# Proteins in conditioned medium of human PANC-1 pancreatic cancer cells (rows 1–218 of 2838)

PANC-1 is a human pancreatic ductal carcinoma cell line. Medium conditioned by cells transfected with a non-targeting control siRNA was collected and its proteins were profiled by label-free mass spectrometry.

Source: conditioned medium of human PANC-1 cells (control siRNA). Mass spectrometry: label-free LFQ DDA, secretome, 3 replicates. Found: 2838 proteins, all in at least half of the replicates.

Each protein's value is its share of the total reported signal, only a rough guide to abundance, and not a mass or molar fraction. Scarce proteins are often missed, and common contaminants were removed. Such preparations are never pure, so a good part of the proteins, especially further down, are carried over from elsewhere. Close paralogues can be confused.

Rank,Symbol,Accession,Protein,Share (ppm),Annotated in
1,VIM,P08670,Vimentin,21000,cytoplasm and cytoskeleton
2,ACTN4,O43707,Alpha-actinin-4,20000,nucleus and cytoplasm
3,ACTG1/ACTB,P63261,"Actin, cytoplasmic 2",17000,cytoplasm and cytoskeleton
4,ENO1,P06733,Alpha-enolase,16000,cytoplasm and cell membrane
5,HSPA8,P11142,Heat shock cognate 71 kDa protein,13000,cytoplasm and melanosome
6,HSP90AA1,P07900,Heat shock protein HSP 90-alpha,13000,nucleus and cytoplasm
7,FLNB,O75369,Filamin-B,12000,cytoplasm and cell cortex
8,GSN,P06396,Gelsolin,11000,cytoplasm and cytoskeleton
9,YWHAE,P62258,14-3-3 protein epsilon,11000,nucleus and cytoplasm
10,LMNA,P02545,Prelamin-A/C,11000,nucleus and nucleoplasm
11,APP,P05067,Amyloid-beta precursor protein,10000,cell membrane and membrane
12,NME2,P22392,Nucleoside diphosphate kinase B,10000,cytoplasm and cell projection
13,TPI1,P60174,Triosephosphate isomerase,10000,cytoplasm
14,LDHA,P00338,L-lactate dehydrogenase A chain,9600,cytoplasm
15,CLU,P10909,Clusterin,9300,secreted and cytoplasm
16,ALDOA,P04075,Fructose-bisphosphate aldolase A,9000,cytoplasm and myofibril
17,HNRNPA2B1,P22626,Heterogeneous nuclear ribonucleoproteins A2/B1,8900,nucleus and nucleoplasm
18,PFN1,P07737,Profilin-1,8800,cytoplasm and cytoskeleton
19,CFL1,P23528,Cofilin-1,8600,nucleus and cytoplasm
20,PSAP,P07602,Prosaposin,8500,lysosome and secreted
21,PKM,P14618,Pyruvate kinase PKM,8100,cytoplasm and nucleus
22,NPM1,P06748,Nucleophosmin,7100,nucleus and nucleolus
23,FLNA,P21333,Filamin-A,7100,cytoplasm and cell cortex
24,HSP90AB1,P08238,Heat shock protein HSP 90-beta,7000,cytoplasm and melanosome
25,VCP,P55072,Transitional endoplasmic reticulum ATPase,7000,cytoplasm and cytosol
26,PGK1,P00558,Phosphoglycerate kinase 1,6700,cytoplasm and cytosol
27,GAPDH,P04406,Glyceraldehyde-3-phosphate dehydrogenase,6500,cytoplasm and cytosol
28,NCL,P19338,Nucleolin,6500,nucleus and nucleolus
29,B2M,P61769,Beta-2-microglobulin,6100,secreted and cell surface
30,SPTAN1,Q13813,"Spectrin alpha chain, non-erythrocytic 1",5900,cytoplasm and cytoskeleton
31,EEF1A1/EEF1A1P5,P68104,Elongation factor 1-alpha 1,5900,cytoplasm and nucleus
32,PLEC,Q15149,Plectin,5500,cytoplasm and cytoskeleton
33,SERPINE1,P05121,Plasminogen activator inhibitor 1,5500,secreted
34,EEF2,P13639,Elongation factor 2,5400,cytoplasm and nucleus
35,PPIA,P62937,Peptidyl-prolyl cis-trans isomerase A,5300,cytoplasm and secreted
36,VCL,P18206,Vinculin,5300,cell membrane and cell junction
37,CD44,P16070,CD44 antigen,5100,cell membrane and cell projection
38,CLSTN1,O94985,Calsyntenin-1,5100,postsynaptic cell membrane and endoplasmic reticulum
39,LDHB,P07195,L-lactate dehydrogenase B chain,4900,cytoplasm and mitochondrion
40,IGFBP4,P22692,Insulin-like growth factor-binding protein 4,4900,secreted
41,YWHAZ,P63104,14-3-3 protein zeta/delta,4700,cytoplasm and melanosome
42,PTMA,P06454,Prothymosin alpha,4700,nucleus
43,TLN1,Q9Y490,Talin-1,4700,cell projection and ruffle membrane
44,HNRNPA1/HNRNPA1L2/HNRNPA1L3,P09651,Heterogeneous nuclear ribonucleoprotein A1,4600,nucleus and cytoplasm
45,IGFBP2,P18065,Insulin-like growth factor-binding protein 2,4600,secreted
46,FSCN1,Q16658,Fascin,4500,cytoplasm and cytosol
47,CALM3/CALM2/CALM1,P0DP25,Calmodulin-3,4500,cytoplasm and cytoskeleton
48,TUBA1B/TUBA4A,P68363,Tubulin alpha-1B chain,4500,cytoplasm and cytoskeleton
49,LGALS1,P09382,Galectin-1,4300,secreted and extracellular space
50,COL6A1,P12109,Collagen alpha-1(VI) chain,4300,secreted and extracellular space
51,HSPA4,P34932,Heat shock 70 kDa protein 4,4200,cytoplasm
52,TPM3,A0A087WWU8,Tropomyosin 3,4100,
53,PRDX1,Q06830,Peroxiredoxin-1,4000,cytoplasm and melanosome
54,GPI,P06744,Glucose-6-phosphate isomerase,4000,cytoplasm and secreted
55,PLAU,P00749,Urokinase-type plasminogen activator,3900,secreted
56,HSPA5,P11021,Endoplasmic reticulum chaperone BiP,3900,endoplasmic reticulum and melanosome
57,HSPA1B/HSPA1A,P0DMV9,Heat shock 70 kDa protein 1B,3800,cytoplasm and cytoskeleton
58,TIMP1,P01033,Metalloproteinase inhibitor 1,3700,secreted
59,PGAM1,P18669,Phosphoglycerate mutase 1,3600,
60,MSN,P26038,Moesin,3500,cell membrane and cytoplasm
61,TAGLN2,P37802,Transgelin-2,3400,
62,QSOX1,O00391,Sulfhydryl oxidase 1,3400,Golgi and secreted
63,CAP1,Q01518,Adenylyl cyclase-associated protein 1,3300,cell membrane
64,SPTBN1,Q01082,"Spectrin beta chain, non-erythrocytic 1",3300,cytoplasm and cytoskeleton
65,NUCB1,Q02818,Nucleobindin-1,3300,Golgi and cytoplasm
66,KRT8,P05787,"Keratin, type II cytoskeletal 8",3300,cytoplasm and nucleus
67,EIF5A/EIF5AL1,P63241,Eukaryotic translation initiation factor 5A-1,3300,cytoplasm and nucleus
68,CD109,Q6YHK3,CD109 antigen,3200,cell membrane
69,STIP1,P31948,Stress-induced-phosphoprotein 1,3200,cytoplasm and nucleus
70,TUBB,P07437,Tubulin beta chain,3200,cytoplasm and cytoskeleton
71,S100A6,P06703,Protein S100-A6,3100,nucleus and cytoplasm
72,DAG1,Q14118,Dystroglycan 1,3100,secreted and extracellular space
73,YWHAQ,P27348,14-3-3 protein theta,3100,cytoplasm
74,YWHAG,P61981,14-3-3 protein gamma,3000,cytoplasm and cytosol
75,PARK7,Q99497,Parkinson disease protein 7,3000,cell membrane and cytoplasm
76,S100A11,P31949,Protein S100-A11,2900,cytoplasm and nucleus
77,FASN,P49327,Fatty acid synthase,2900,cytoplasm and melanosome
78,GSTP1,P09211,Glutathione S-transferase P,2900,cytoplasm and mitochondrion
79,CCT8,P50990,T-complex protein 1 subunit theta,2900,cytoplasm and cytoskeleton
80,TPT1,P13693,Translationally-controlled tumor protein,2800,cytoplasm
81,TXN,P10599,Thioredoxin,2700,nucleus and cytoplasm
82,MT2A/MT1G,P02795,Metallothionein-2,2700,
83,ACTN1,P12814,Alpha-actinin-1,2700,cytoplasm and cytoskeleton
84,KPNB1,Q14974,Importin subunit beta-1,2500,cytoplasm and nucleus
85,LAMC1,P11047,Laminin subunit gamma-1,2300,secreted and extracellular space
86,SEMA4B,Q9NPR2,Semaphorin-4B,2300,membrane
87,TKT,P29401,Transketolase,2300,
88,P4HB,P07237,Protein disulfide-isomerase,2300,endoplasmic reticulum and melanosome
89,CCT2,P78371,T-complex protein 1 subunit beta,2300,cytoplasm
90,PDIA3,P30101,Protein disulfide-isomerase A3,2300,endoplasmic reticulum and melanosome
91,UBA1,P22314,Ubiquitin-like modifier-activating enzyme 1,2300,cytoplasm and mitochondrion
92,SDF4,Q9BRK5,45 kDa calcium-binding protein,2200,Golgi and cytoplasm
93,PLIN3,O60664,Perilipin-3,2200,lipid droplet and endosome membrane
94,GDF15,Q99988,Growth/differentiation factor 15,2200,secreted
95,AGRN,O00468,Agrin,2200,secreted and extracellular space
96,STC2,O76061,Stanniocalcin-2,2100,secreted
97,CLTC,Q00610,Clathrin heavy chain 1,2100,cytoplasmic vesicle membrane and membrane
98,LAMA5,O15230,Laminin subunit alpha-5,2000,secreted and extracellular space
99,KRT18,P05783,"Keratin, type I cytoskeletal 18",2000,nucleus and cytoplasm
100,GDI2,P50395,Rab GDP dissociation inhibitor beta,2000,cytoplasm and membrane
101,MMP2,P08253,72 kDa type IV collagenase,2000,secreted and extracellular space
102,MDH1,P40925,"Malate dehydrogenase, cytoplasmic",2000,cytoplasm and cytosol
103,SET,Q01105,Protein SET,2000,cytoplasm and cytosol
104,RPLP2,P05387,Large ribosomal subunit protein P2,2000,
105,EIF4A1,P60842,Eukaryotic initiation factor 4A-I,2000,cytoplasm and perinuclear region
106,CCT5,P48643,T-complex protein 1 subunit epsilon,1900,cytoplasm and cytoskeleton
107,CCN1,O00622,CCN family member 1,1900,secreted
108,HSPH1,Q92598,Heat shock protein 105 kDa,1900,cytoplasm
109,CLIC1,O00299,Chloride intracellular channel protein 1,1900,nucleus and cytoplasm
110,HNRNPL,P14866,Heterogeneous nuclear ribonucleoprotein L,1900,nucleus and nucleoplasm
111,CTSD,P07339,Cathepsin D,1900,lysosome and melanosome
112,ANPEP,P15144,Aminopeptidase N,1900,cell membrane
113,AHNAK,Q09666,Neuroblast differentiation-associated protein AHNAK,1800,nucleus
114,PYGB,P11216,"Glycogen phosphorylase, brain form",1800,
115,CCT3,P49368,T-complex protein 1 subunit gamma,1800,cytoplasm
116,KTN1,Q86UP2,Kinectin,1800,endoplasmic reticulum
117,PREP,P48147,Prolyl endopeptidase,1800,cytoplasm
118,CALR,P27797,Calreticulin,1700,endoplasmic reticulum and cytoplasm
119,PRDX6,P30041,Peroxiredoxin-6,1700,cytoplasm and lysosome
120,HMGB1/HMGB1P1,P09429,High mobility group protein B1,1700,nucleus and chromosome
121,EZR,P15311,Ezrin,1700,apical cell membrane and cell projection
122,PTBP1,P26599,Polypyrimidine tract-binding protein 1,1700,nucleus
123,PLS3,P13797,Plastin-3,1700,cytoplasm
124,TCP1,P17987,T-complex protein 1 subunit alpha,1700,cytoplasm and cytosol
125,NUDC,Q9Y266,Nuclear migration protein nudC,1600,cytoplasm and cytoskeleton
126,TBCA,O75347,Tubulin-specific chaperone A,1600,cytoplasm and cytoskeleton
127,PA2G4,Q9UQ80,Proliferation-associated protein 2G4,1500,cytoplasm and nucleus
128,ISG15,P05161,Ubiquitin-like protein ISG15,1500,cytoplasm and secreted
129,HNRNPK,P61978,Heterogeneous nuclear ribonucleoprotein K,1500,cytoplasm and nucleus
130,NID1,P14543,Nidogen-1,1500,secreted and extracellular space
131,FKBP1A,P62942,Peptidyl-prolyl cis-trans isomerase FKBP1A,1500,cytoplasm and cytosol
132,SOD1,P00441,Superoxide dismutase [Cu-Zn],1500,cytoplasm and nucleus
133,LAMB1,P07942,Laminin subunit beta-1,1400,secreted and extracellular space
134,MACF1,H3BPE1,Microtubule actin crosslinking factor 1,1400,
135,EML4,Q9HC35,Echinoderm microtubule-associated protein-like 4,1400,cytoplasm and cytoskeleton
136,HSP90B1,P14625,Endoplasmin,1400,endoplasmic reticulum and sarcoplasmic reticulum lumen
137,H2BC13/H2BC14/H2BC15/…,Q99880,Histone H2B type 1-L,1400,nucleus and chromosome
138,EEF1G,P26641,Elongation factor 1-gamma,1400,
139,COL5A2,P05997,Collagen alpha-2(V) chain,1400,secreted and extracellular space
140,PPIB,P23284,Peptidyl-prolyl cis-trans isomerase B,1400,virion and endoplasmic reticulum
141,MYH9,P35579,Myosin-9,1400,cytoplasm and cytoskeleton
142,HDGF,P51858,Hepatoma-derived growth factor,1400,nucleus and cytoplasm
143,TALDO1,P37837,Transaldolase,1400,nucleus and cytoplasm
144,RPS27A,P62979,Ubiquitin-ribosomal protein eS31 fusion protein,1400,cytoplasm and nucleus
145,SYNCRIP,O60506,Heterogeneous nuclear ribonucleoprotein Q,1400,cytoplasm and microsome
146,NAP1L1,P55209,Nucleosome assembly protein 1-like 1,1300,nucleus and melanosome
147,CALU,O43852,Calumenin,1300,endoplasmic reticulum and Golgi
148,PLOD1,Q02809,"Procollagen-lysine,2-oxoglutarate 5-dioxygenase 1",1300,rough endoplasmic reticulum membrane
149,COTL1,Q14019,Coactosin-like protein,1300,cytoplasm and cytoskeleton
150,PDIA4,P13667,Protein disulfide-isomerase A4,1300,endoplasmic reticulum and melanosome
151,NPEPPS,P55786,Puromycin-sensitive aminopeptidase,1300,cytoplasm and cytosol
152,CCN2,P29279,CCN family member 2,1300,secreted and extracellular space
153,ANP32A,P39687,Acidic leucine-rich nuclear phosphoprotein 32 family member A,1300,nucleus and cytoplasm
154,AHSA1,O95433,Activator of 90 kDa heat shock protein ATPase homolog 1,1300,cytoplasm and cytosol
155,APLP2,Q06481,Amyloid beta precursor like protein 2,1300,cell membrane and nucleus
156,IQGAP1,P46940,Ras GTPase-activating-like protein IQGAP1,1300,cell membrane and nucleus
157,CAND1,Q86VP6,Cullin-associated NEDD8-dissociated protein 1,1300,cytoplasm and nucleus
158,DNAJB11,Q9UBS4,DnaJ homolog subfamily B member 11,1200,endoplasmic reticulum
159,DDX39B,Q13838,Spliceosome RNA helicase DDX39B,1200,nucleus and cytoplasm
160,PGD,P52209,"6-phosphogluconate dehydrogenase, decarboxylating",1200,cytoplasm
161,WDR1,O75083,WD repeat-containing protein 1,1200,cytoplasm and cytoskeleton
162,SFN,P31947,14-3-3 protein sigma,1200,cytoplasm and nucleus
163,GGH,Q92820,Gamma-glutamyl hydrolase,1200,secreted and extracellular space
164,HNRNPC,G3V4C1,Heterogeneous nuclear ribonucleoprotein C,1200,
165,IPO7,O95373,Importin-7,1200,cytoplasm and nucleus
166,DBI,P07108,Acyl-CoA-binding protein,1200,endoplasmic reticulum and Golgi
167,HSPG2,P98160,Basement membrane-specific heparan sulfate proteoglycan core protein,1200,secreted and extracellular space
168,TARS1,P26639,"Threonine--tRNA ligase 1, cytoplasmic",1100,cytoplasm
169,EFEMP1,Q12805,EGF-containing fibulin-like extracellular matrix protein 1,1100,secreted and extracellular space
170,UBE2L3,P68036,Ubiquitin-conjugating enzyme E2 L3,1100,nucleus and cytoplasm
171,CACYBP,Q9HB71,Calcyclin-binding protein,1100,nucleus and cytoplasm
172,RNH1,P13489,Ribonuclease inhibitor,1100,cytoplasm and nucleus
173,CCT4,P50991,T-complex protein 1 subunit delta,1100,cytoplasm and melanosome
174,CCT7,Q99832,T-complex protein 1 subunit eta,1100,cytoplasm
175,FAM3C,Q92520,Protein FAM3C,1100,secreted and cytoplasmic vesicle
176,RPS12,P25398,Small ribosomal subunit protein eS12,1100,cytoplasm and nucleus
177,PTX3,P26022,Pentraxin-related protein PTX3,1100,secreted
178,CCT6A,P40227,T-complex protein 1 subunit zeta,1100,cytoplasm
179,ARHGDIA,P52565,Rho GDP-dissociation inhibitor 1,1100,cytoplasm
180,ACTA1,P68133,"Actin, alpha skeletal muscle",1100,cytoplasm and cytoskeleton
181,HNRNPD,Q14103,Heterogeneous nuclear ribonucleoprotein D0,1100,nucleus and cytoplasm
182,LMNB1,P20700,Lamin-B1,1100,nucleus
183,G6PD,P11413,Glucose-6-phosphate 1-dehydrogenase,1100,cytoplasm and cytosol
184,H4C1,P62805,Histone H4,1100,nucleus and chromosome
185,DKK3,Q9UBP4,Dickkopf-related protein 3,1000,secreted
186,RDX,P35241,Radixin,1000,cell membrane and cytoplasm
187,PPA1,Q15181,Inorganic pyrophosphatase,1000,cytoplasm
188,BASP1,P80723,Brain acid soluble protein 1,1000,cell membrane and cell projection
189,UBE2N/UBE2NL,P61088,Ubiquitin-conjugating enzyme E2 N,1000,nucleus and cytoplasm
190,CAPG,P40121,Macrophage-capping protein,1000,nucleus and cytoplasm
191,NASP,P49321,Nuclear autoantigenic sperm protein,1000,cytoplasm and nucleus
192,SERBP1,Q8NC51,SERPINE1 mRNA-binding protein 1,1000,cytoplasm and nucleus
193,RAN,P62826,GTP-binding nuclear protein Ran,1000,nucleus and cytoplasm
194,SDC4,P31431,Syndecan-4,1000,membrane and secreted
195,IPO5,O00410,Importin-5,1000,cytoplasm and nucleus
196,ANXA2/ANXA2P2,P07355,Annexin A2,990,secreted and extracellular space
197,PABPC1,P11940,Polyadenylate-binding protein 1,990,cytoplasm and stress granule
198,CRIM1,Q9NZV1,Cysteine-rich motor neuron 1 protein,980,secreted and cell membrane
199,AGR2,O95994,Anterior gradient protein 2 homolog,970,secreted and endoplasmic reticulum
200,TPR,P12270,Nucleoprotein TPR,950,nucleus and nuclear pore complex
201,DSTN,P60981,Destrin,950,
202,FABP5,Q01469,Fatty acid-binding protein 5,940,cytoplasm and nucleus
203,AKAP12,Q02952,A-kinase anchor protein 12,940,cytoplasm and cell cortex
204,FKBP4,Q02790,Peptidyl-prolyl cis-trans isomerase FKBP4,940,cytoplasm and cytosol
205,LAMC2,Q13753,Laminin subunit gamma-2,930,secreted and extracellular space
206,GSTO1,P78417,Glutathione S-transferase omega-1,930,cytoplasm and cytosol
207,CKB,P12277,Creatine kinase B-type,920,cytoplasm and cytosol
208,TGFBI,Q15582,Transforming growth factor-beta-induced protein ig-h3,920,secreted and extracellular space
209,PDCD5,O14737,Programmed cell death protein 5,910,
210,MIF,P14174,Macrophage migration inhibitory factor,910,secreted and cytoplasm
211,GLO1,Q04760,Lactoylglutathione lyase,910,
212,DSG2,Q14126,Desmoglein-2,910,cell membrane and cell junction
213,TXNDC17,Q9BRA2,Thioredoxin domain-containing protein 17,900,cytoplasm
214,CNDP2,Q96KP4,Cytosolic non-specific dipeptidase,900,cytoplasm
215,CTSC,P53634,Dipeptidyl peptidase 1,900,lysosome
216,FUBP1,Q96AE4,Far upstream element-binding protein 1,900,nucleus
217,GALNT2,Q10471,Polypeptide N-acetylgalactosaminyltransferase 2,890,Golgi and secreted
218,TFRC,P02786,Transferrin receptor protein 1,890,cell membrane and melanosome

Secreted proteins such as clusterin, IGFBP2, IGFBP4, PAI-1 (SERPINE1) and galectin-1 appear among abundant cytoskeletal and glycolytic proteins. Vimentin and alpha-actinin-4 lead the list, and cytoplasmic proteins in the medium most likely come from cell lysis or extracellular vesicles.